CTHT_0000660 – fructose-2,6-bisphosphate 2-phosphatase in Chaetomium thermophilum

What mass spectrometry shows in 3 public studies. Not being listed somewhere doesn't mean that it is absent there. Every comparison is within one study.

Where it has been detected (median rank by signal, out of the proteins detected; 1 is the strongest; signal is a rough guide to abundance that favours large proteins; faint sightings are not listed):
- mycelium | rank 890 of 3700 (1 study)
- cultured cells | rank 2100 of 5000 (1 study)

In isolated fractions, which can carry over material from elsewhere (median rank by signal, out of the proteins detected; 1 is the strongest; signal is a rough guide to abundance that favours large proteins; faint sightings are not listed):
- cultured cells, high-molecular-weight SEC fractions | rank 380 of 3000 (1 study)